## Lipids of dorsolateral prefrontal cortex gray matter from older adults without Alzheimer's disease (Homo sapiens)

Gray matter was dissected from the dorsolateral prefrontal cortex of post-mortem brains donated by older participants in two long-running cohort studies of aging and dementia. These donors were classified as controls, without clinical or pathological Alzheimer's disease. Lipids were extracted from tissue homogenates with methyl tert-butyl ether and methanol, separated by reversed-phase liquid chromatography and identified by tandem mass spectrometry in positive ion mode.

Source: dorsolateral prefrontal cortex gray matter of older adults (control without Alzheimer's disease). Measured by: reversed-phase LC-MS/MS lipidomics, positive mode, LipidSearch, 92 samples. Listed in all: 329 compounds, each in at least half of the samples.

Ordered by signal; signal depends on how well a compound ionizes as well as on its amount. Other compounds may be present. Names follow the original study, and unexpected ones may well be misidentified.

PC 16:0_16:0
PC 18:0_18:1
SM 18:1;O2/18:0
PC O-16:1_22:5
PC 16:0_18:0
PC 16:0_18:1
PC 18:0_20:4
PE P-18:0_20:1
PE 18:0_22:6
PC 16:0_18:2
PE O-18:1_20:4
PC 16:0_20:4
SM 20:0;O2/18:1
PE O-18:0_22:6
PC O-16:0_20:4
PC 15:0_20:4
HexCer 18:1;O2/22:0
PC 14:0_16:0
PC 17:1_20:4
HexCer 18:0;O3/24:1
PC 17:1_16:0
PC 16:0_22:6
PC O-18:1_16:0
PC O-16:2_20:4
PS 18:0_18:1
PC O-18:1_20:4
PC O-16:1_18:0
HexCer 18:1;O2/24:1
PE O-18:0_22:4
PG 18:0_18:1
PC O-16:1_22:6
PS 18:0_22:6
PG 18:0_20:4
PC O-20:4_18:1
PE O-18:0_22:5
PC 18:1_20:4
PG 16:0_18:1
PC O-18:0_20:4
PC 15:0_16:1
PE O-16:1_22:4
TG 15:0_16:0_16:0
PC 17:0_18:1
SM 18:1;O2/24:1
Cer 18:0;O3/18:0
HexCer 18:0;O3/24:2
PE 18:0_20:4
PE P-18:1_18:1
PI 16:0_18:1
TG 15:0_16:0_18:2
HexCer 18:0;O3/24:0;O
PC O-14:0_18:1
PE O-18:1_22:4
PI 18:0_20:4
HexCer 18:1;O2/23:0;O
HexCer 18:1;O2/18:0;O
HexCer 18:0;O2/24:0
PE 18:0_22:4
TG 19:1_18:1_18:2
HexCer 18:1;O2/24:0;O
PC O-16:1_20:4
Cer 18:1;O3/18:0
PC O-18:3_18:0
PE P-16:0_18:1
PE O-16:1_20:4
PC O-14:1_22:6
PE P-18:0_18:1
PE 18:1_22:6
PE P-16:0_22:6
PC O-18:0_16:0
HexCer 18:2;O3/24:0
PE 17:0_22:6
PE 18:0_22:5
SM 18:1;O2/24:2
PC 18:1_20:3
Cer 22:1;O/14:0;O
PC 16:0_17:0
Cer 20:0;O3/18:0
Cer 20:1;O2/18:0
PE O-18:2_18:1
PC O-16:2_17:0
PC O-14:0_18:0
PE P-20:3_22:6
TG 18:1_18:1_18:2
PC 16:0_16:1
PE 16:0_22:6
PE P-18:1_22:6
PC 16:0_22:5
PE O-18:2_20:4
PC 17:0_20:4
PE 22:5_22:6
SM 16:1;O2/24:1
PE O-16:1_22:6
PC O-16:0_18:2
PE O-18:2_22:6
PC O-16:1_16:0
PE O-16:1_18:1
PE 18:0_18:1
PC O-16:2_22:6
PC 16:0_20:5
PC O-16:1_19:1
PE P-18:2_18:1
PS 18:0_20:3
PE O-16:1_20:3
PE P-16:0_20:4  found in 90 of 92
TG 16:0_18:1_18:1
PS 18:0_22:5
Cer 18:2;O2/18:0
HexCer 18:1;O2/26:1
PE P-18:0_20:4
PC O-16:0_16:0
PE O-18:1_20:3
PC 15:0_16:0
PE O-18:1_18:1
PE 16:0_18:1
Cer 16:0;O3/18:0
PE 17:0_22:4
PS 18:0_22:4
HexCer 18:1;O2/24:2
PC 14:0_18:3
PC 18:1_20:1
TG 16:0_18:1_18:2
Cer 16:1;O2/18:0
SM 18:1;O2/22:0
Cer 38:1;O2
HexCer 18:0;O2/23:0;O
PE O-16:0_22:5
HexCer 14:0;O2/22:4
PG 18:0_16:0
PE 18:1_18:1
HexCer 18:2;O2/25:0;O
SM 18:2;O2/18:2
PE P-20:0_22:4
PE 18:1_20:4
HexCer 18:1;O2/25:0;O
PC O-14:1_20:4
PE 22:4_22:6
HexCer 18:2;O2/26:0;O
PI 16:0_20:4
PS 20:3_22:6
TG 15:0_16:0_18:1
PS 18:1_22:5
PC 18:0_18:0
PE 16:0_20:4
PC 15:0_18:2
PC O-16:1_18:1
PE 20:4_20:4
Cer 18:0;O2/18:0  found in 91 of 92
PC 14:0_20:4
HexCer 18:0;O2/24:0;O
TG 16:0_16:1_18:1
Cer 18:1;O3/16:1;O2
TG 18:1_18:1_18:1
TG 18:1_18:2_18:2
SM 18:1;O2/24:0
Cer 18:2;O2/16:1;O2
Cer 18:1;O/18:0
PC 16:1_16:1
LPC 16:0
PS 18:1_18:1
PS 20:3_22:5
Cer 18:1;O2/24:1
PE O-18:1_16:0
PE 20:4_23:1
PC 18:0_22:6
PS 16:0_18:1
PC 18:1_22:6
HexCer 18:0;O3/24:0
LPE 22:6
HexCer 18:1;O2/26:2
DG 18:0_16:0
TG 16:0_18:2_18:2
DG 16:0_18:1
TG 16:0_14:0_18:1
Cer 20:0;O3/24:5
PC 16:1_22:6
HexCer 18:1;O2/25:1
PI 18:0_16:0
PC 17:0_22:6
Cer 20:0;O2/18:0
Cer 18:1;O/23:0
DG 16:0_20:4
PC 19:0_18:1
MG 16:0
DG 18:0_22:6
Cer 18:1;O/20:0
Cer 18:1;O3/20:0
LPE 18:0
TG 18:0_16:0_16:0
PC 16:0_22:1
TG 16:0_14:0_16:0
PE O-18:2_20:1
TG 18:0_18:1_18:1
PC 16:1_18:0
PI 18:0_22:6
PE 16:1_22:6
PE 18:2_22:6
DG 18:1_18:1
TG 16:0_20:4_20:4
TG 18:0_20:4_20:4
HexCer 18:2;O2/22:6
Cer 18:0;O3/24:5
Cer 18:1;O2/24:2
LPC 18:1
Cer 19:1;O2/18:0
PG 18:1_18:1
PC O-14:1_18:1
PS 18:0_20:4
HexCer 18:1;O2/25:0
TG 18:1_20:4_20:4
LPC 18:0
SM 18:1;O2/24:3
Cer 18:1;O2/22:0
PI 18:1_20:4
PE 18:0_16:1
DG 18:0_18:1
TG 16:0_18:1_22:6
PE 18:1_22:2
PC 18:1_18:1
HexCer 18:1;O2/26:0;O
PC 16:1_20:4
HexCer 19:1;O2/22:4
TG 15:0_14:0_16:0
TG 18:1_18:1_20:4
MG 18:0
Cer 18:1;O/24:0;O
Cer 18:0;O3/24:0
HexCer 18:0;O3/23:0
TG 18:1_17:1_18:2
PE 22:6_22:6
TG 18:0_18:1_20:4
PI 18:0_18:1
PC 14:0_14:0
Cer 18:0;O3/22:0
TG 18:0_20:4_22:6
CAR 18:0
LPE 18:1
PE 17:1_18:0
LPE O-18:1
Cer 18:0;O3/24:2
Cer 18:2;O2/23:0
PE O-18:1_20:1
TG 15:0_16:0_16:1
TG 15:0_18:1_18:2
CAR 16:0
PC O-16:2_16:1
TG 16:0_16:0_17:0
TG 16:0_16:1_18:2
TG 16:0_14:0_18:2
PS 18:2_20:4
TG 16:0_14:0_16:1
PE O-18:2_16:1
LPE 20:4
PI 18:1_18:2
HexCer 18:0;O3/25:0  found in 90 of 92
TG 16:0_14:0_14:0
PS 18:1_22:6
PE 20:1_22:6
PS 20:1_18:1
LPC 16:1
LPE 22:4
TG 16:0_17:0_18:1
TG 20:1_18:1_18:2
TG 16:0_17:1_18:1
PC 22:4_22:6
Cer 42:1;O2
HexCer 18:1;O2/26:0
Cer 19:1;O/18:0
PE O-18:1_17:1
PE 20:4_22:6
PC 20:4_22:6
PS 18:1_18:2
Cer 20:0;O3/24:1
PC O-18:1_22:6
Cer 20:1;O2/24:1
TG 16:0_20:4_22:6
TG 16:0_22:6_22:6
PS 16:0_22:6
TG 18:1_20:4_20:5
TG 18:1_20:4_22:6
PE 18:0_20:1
TG 15:0_14:0_16:1
PS 20:1_22:6
TG 17:0_18:1_18:1
PI 16:1_18:1
PI 18:1_18:1
LPE O-18:2
PI 16:0_22:6  found in 91 of 92
LPC 15:0
Cer 18:0;O3/23:0
TG 15:0_16:1_16:1
TG 17:0_18:1_18:2
LPE 22:5
PS 18:1_20:4
TG 18:0_18:1_22:5  found in 91 of 92
PC O-14:1_16:1
TG 18:0_22:6_22:6
Cer 18:1;O/22:0
PE O-16:1_16:1
PC 16:1_14:0
PG 22:6_22:6
DG 18:0_24:0
PE 16:0_16:1
PE 16:1_20:4
TG 16:0_22:5_22:6
PE 22:1_22:3
PI 16:0_16:1
PS 18:0_22:3
TG 16:1_14:0_18:2
Cer 18:0;O2/26:2
CE 20:4
TG 18:0_20:1_20:4
PI 18:0_22:5
LPC 20:4
LPE O-16:1
LPC 22:6
CE 18:2  found in 91 of 92
PE 14:0_22:6
PE O-18:1_19:1
Cer 16:1;O2/19:0
PS 22:4_22:6
LPE 20:3
DG 18:0_22:0
PS 22:6_22:6
PE O-18:2_21:1
PS 22:5_22:6
Cer 18:1;O2/25:0
Cer 18:1;O2/24:0  found in 91 of 92
PE 20:3_22:6
PI 20:4_20:4  found in 91 of 92

Phosphatidylcholines carrying palmitate, stearate, oleate or arachidonate dominate the top of the list, alongside ether-linked phosphatidylethanolamines with 20:4, 22:4 and 22:6 chains and very-long-chain hexosylceramides, which in brain are largely myelin galactosylceramides. Lysophospholipids such as LPE 22:6 and LPC 16:0 rank far lower. Positive-mode ionization favours choline-containing lipids, so signal is not comparable across lipid classes, and free cholesterol is not among the lipids listed.